Title: LUC7L2 (LUC7 like 2, pre-mRNA splicing factor) in Chlorocebus sabaeus [A0A0D9R7S5]

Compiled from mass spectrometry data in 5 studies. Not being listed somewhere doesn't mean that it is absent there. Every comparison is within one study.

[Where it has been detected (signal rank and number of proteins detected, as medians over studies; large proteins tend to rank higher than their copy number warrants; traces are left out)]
- Vero E6 cells  rank 160 of 5100 (2 studies, 62 to 270)
- Vero E6 cells (Chlorocebus sabaeus with Severe acute respiratory syndrome coronavirus 2)  rank 320 of 4300 (4 studies, 280 to 1000)
- COS-7 cells  rank 640 of 7900 (1 study)